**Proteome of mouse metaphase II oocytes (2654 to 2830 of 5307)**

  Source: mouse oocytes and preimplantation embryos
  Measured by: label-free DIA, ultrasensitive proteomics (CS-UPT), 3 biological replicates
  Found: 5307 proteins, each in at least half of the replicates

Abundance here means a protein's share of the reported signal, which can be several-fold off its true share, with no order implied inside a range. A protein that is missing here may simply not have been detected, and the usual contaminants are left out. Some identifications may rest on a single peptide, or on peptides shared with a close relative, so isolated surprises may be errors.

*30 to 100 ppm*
Abcb1b (ATP-dependent translocase ABCB1); Abcb8 (Mitochondrial potassium channel ATP-binding subunit); Actn3 (Alpha-actinin-3); Acy1 (Aminoacylase-1); Ago3 (Protein argonaute-3); Agpat2 (1-acyl-sn-glycerol-3-phosphate acyltransferase beta); Aktip (AKT-interacting protein); Alg10b (Dol-P-Glc:Glc(2)Man(9)GlcNAc(2)-PP-Dol alpha-1,2-glucosyltransferase); Anapc7 (Anaphase-promoting complex subunit 7); Ap3m1 (AP-3 complex subunit mu-1); Aprt (Adenine phosphoribosyltransferase); Atg3 (Ubiquitin-like-conjugating enzyme ATG3); Bdh1 (D-beta-hydroxybutyrate dehydrogenase, mitochondrial); Becn1 (Beclin-1); Bloc1s3 (Biogenesis of lysosome-related organelles complex 1 subunit 3); Btrc (F-box/WD repeat-containing protein 1A); C1qbp (Complement component 1 Q subcomponent-binding protein, mitochondrial); Cacybp (Calcyclin-binding protein); Carmil1 (F-actin-uncapping protein LRRC16A); Ccdc9 (Coiled-coil domain-containing protein 9); Cdk11b (Cyclin-dependent kinase 11B); Cdk5rap3 (CDK5 regulatory subunit-associated protein 3); Cenpa (Histone H3-like centromeric protein A).
Cenpv (Centromere protein V); Cfap298 (Cilia- and flagella-associated protein 298); Chmp7 (Charged multivesicular body protein 7); Clcn5 (H(+)/Cl(-) exchange transporter 5); Cmc1 (COX assembly mitochondrial protein homolog); Cnot7 (CCR4-NOT transcription complex subunit 7); Cog8 (Conserved oligomeric Golgi complex subunit 8); Cox17 (Cytochrome c oxidase copper chaperone); Crabp2 (Cellular retinoic acid-binding protein 2); Cstf1 (Cleavage stimulation factor subunit 1); Cwc27 (Spliceosome-associated protein CWC27 homolog); Ddx11 (ATP-dependent DNA helicase DDX11); Dhcr7 (7-dehydrocholesterol reductase); Dhx15 (ATP-dependent RNA helicase DHX15); Ehd1 (EH domain-containing protein 1); Entpd2 (Ectonucleoside triphosphate diphosphohydrolase 2); Fam91a1 (Protein FAM91A1); Fbxw11 (F-box/WD repeat-containing protein 11); Fen1 (Flap endonuclease 1); Fnta (Protein farnesyltransferase/geranylgeranyltransferase type-1 subunit alpha); Fntb (Protein farnesyltransferase subunit beta); Ftl1 (Ferritin light chain 1); Gdi1 (Rab GDP dissociation inhibitor alpha).
Gnl2 (Nucleolar GTP-binding protein 2); Golga4 (Golgin subfamily A member 4); Golph3l (Golgi phosphoprotein 3-like); Gpatch11 (G patch domain-containing protein 11); Gtf2a2 (Transcription initiation factor IIA subunit 2); Haus4 (HAUS augmin-like complex subunit 4); Hcfc1 (Host cell factor 1); Hdac2 (Histone deacetylase 2); Hikeshi (Protein Hikeshi); Hk1 (Hexokinase-1); Hmgcl (Hydroxymethylglutaryl-CoA lyase, mitochondrial); Hyls1 (Centriolar and ciliogenesis-associated protein HYLS1); Il1rap (Interleukin-1 receptor accessory protein); Ilf2 (Interleukin enhancer-binding factor 2); Itpk1 (Inositol-tetrakisphosphate 1-kinase); Izumo1r (Sperm-egg fusion protein Juno); Jag1 (Protein jagged-1); Khdrbs1 (KH domain-containing, RNA-binding, signal transduction-associated protein 1); Klhl12 (Kelch-like protein 12); Ksr1 (Kinase suppressor of Ras 1); Kyat3 (Kynurenine--oxoglutarate transaminase 3); L2hgdh (L-2-hydroxyglutarate dehydrogenase, mitochondrial); Larp1 (La-related protein 1).
Lhpp (Phospholysine phosphohistidine inorganic pyrophosphate phosphatase); Llgl2 (LLGL scribble cell polarity complex component 2); Lnpk (Endoplasmic reticulum junction formation protein lunapark); Maip1 (m-AAA protease-interacting protein 1, mitochondrial); Marchf6 (E3 ubiquitin-protein ligase MARCHF6); Mbtd1 (MBT domain-containing protein 1); Mccc2 (Methylcrotonoyl-CoA carboxylase beta chain, mitochondrial); Mcu (Calcium uniporter protein, mitochondrial); Mcub (Calcium uniporter regulatory subunit MCUb, mitochondrial); Mgat4b (Alpha-1,3-mannosyl-glycoprotein 4-beta-N-acetylglucosaminyltransferase B); Mia3 (Transport and Golgi organization protein 1 homolog); Mier3 (Mesoderm induction early response protein 3); Minpp1 (Multiple inositol polyphosphate phosphatase 1); Mrpl43 (Large ribosomal subunit protein mL43); Mrps16 (Small ribosomal subunit protein bS16m); Mta3 (Metastasis-associated protein MTA3); Mug1 (Murinoglobulin-1); Mydgf (Myeloid-derived growth factor); Naca (Nascent polypeptide-associated complex subunit alpha, muscle-specific form); Ninj1 (Ninjurin-1); Nipsnap3b (Protein NipSnap homolog 3B); Nop56 (Nucleolar protein 56); Nudt19 (Acyl-coenzyme A diphosphatase NUDT19).
Nudt7 (Peroxisomal coenzyme A diphosphatase NUDT7); Numb (Protein numb homolog); Nup35 (Nucleoporin NUP35); Oog2 (Oogenesin-2); Orc6 (Origin recognition complex subunit 6); Patl1 (Protein PAT1 homolog 1); Pcyox1l (Prenylcysteine oxidase 1-like); Phf13 (PHD finger protein 13); Pigk (GPI-anchor transamidase); Pik3c2a (Phosphatidylinositol 4-phosphate 3-kinase C2 domain-containing subunit alpha); Piwil1 (Piwi-like protein 1); Plch1 (1-phosphatidylinositol 4,5-bisphosphate phosphodiesterase eta-1); Plec (Plectin); Plekha3 (Pleckstrin homology domain-containing family A member 3); Pnma5 (Paraneoplastic antigen-like protein 5); Pold2 (DNA polymerase delta subunit 2); Polr2c (DNA-directed RNA polymerase II subunit RPB3); Ppwd1 (Peptidylprolyl isomerase domain and WD repeat-containing protein 1); Prkag1 (5'-AMP-activated protein kinase subunit gamma-1); Prmt5 (Protein arginine N-methyltransferase 5); Prr5l (Proline-rich protein 5-like); Ptma (Prothymosin alpha); Rab17 (Ras-related protein Rab-17).
Rab8b (Ras-related protein Rab-8B); Ranbp2 (E3 SUMO-protein ligase RanBP2); Rcn2 (Reticulocalbin-2); Retreg2 (Reticulophagy regulator 2); Retreg3 (Reticulophagy regulator 3); Rhob (Rho-related GTP-binding protein RhoB); Rnps1 (RNA-binding protein with serine-rich domain 1); Rpl37a (Large ribosomal subunit protein eL43); Sar1b (Small COPII coat GTPase SAR1B); Satb1 (DNA-binding protein SATB1); Selenoo (Protein adenylyltransferase SelO, mitochondrial); Sf3b6 (Splicing factor 3B subunit 6); Sfxn5 (Sideroflexin-5); Shb (SH2 domain-containing adapter protein B); Ska3 (SKA complex subunit 3); Slc25a17 (Peroxisomal membrane protein PMP34); Smarcad1 (SWI/SNF-related matrix-associated actin-dependent regulator of chromatin subfamily A containing DEAD/H box 1); Smg8 (Nonsense-mediated mRNA decay factor SMG8); Spag5 (Sperm-associated antigen 5); Spag7 (Sperm-associated antigen 7); Spr (Sepiapterin reductase); Spryd7 (SPRY domain-containing protein 7); Sptan1 (Spectrin alpha chain, non-erythrocytic 1).
Srgap2 (SLIT-ROBO Rho GTPase-activating protein 2); Srp54 (Signal recognition particle subunit SRP54); Srp9 (Signal recognition particle 9 kDa protein); Srsf10 (Serine/arginine-rich splicing factor 10); Ssr4 (Translocon-associated protein subunit delta); Stard7 (StAR-related lipid transfer protein 7, mitochondrial); Stk25 (Serine/threonine-protein kinase 25); Stx7 (Syntaxin-7); Stxbp1 (Syntaxin-binding protein 1); Sumo3 (Small ubiquitin-related modifier 3); Supv3l1 (ATP-dependent RNA helicase SUPV3L1, mitochondrial); Synj2bp (Synaptojanin-2-binding protein); Syvn1 (E3 ubiquitin-protein ligase synoviolin); Timmdc1 (Complex I assembly factor TIMMDC1, mitochondrial); Tma7 (Translation machinery-associated protein 7); Tmem59 (Transmembrane protein 59); Tnpo2 (Transportin-2); Trappc6b (Trafficking protein particle complex subunit 6B); Tsfm (Elongation factor Ts, mitochondrial); Tspan6 (Tetraspanin-6); Ttc38 (Tetratricopeptide repeat protein 38); Tusc2 (Tumor suppressor candidate 2); Txlng (Gamma-taxilin).
Txndc9 (Thioredoxin domain-containing protein 9); Ubap2l (Ubiquitin-associated protein 2-like); Ube2j1 (Ubiquitin-conjugating enzyme E2 J1); Ubr7 (Putative E3 ubiquitin-protein ligase UBR7); Ubxn6 (UBX domain-containing protein 6); Usp2 (Ubiquitin carboxyl-terminal hydrolase 2); Vcpkmt (Protein N-lysine methyltransferase METTL21D); Washc4 (WASH complex subunit 4); Wdr33 (pre-mRNA 3' end processing protein WDR33); Wdr76 (WD repeat-containing protein 76); Wrnip1 (ATPase WRNIP1); Wwp2 (NEDD4-like E3 ubiquitin-protein ligase WWP2); Yeats4 (YEATS domain-containing protein 4); Ypel5 (Protein yippee-like 5); Zbtb18 (Zinc finger and BTB domain-containing protein 18); Zranb2 (Zinc finger Ran-binding domain-containing protein 2).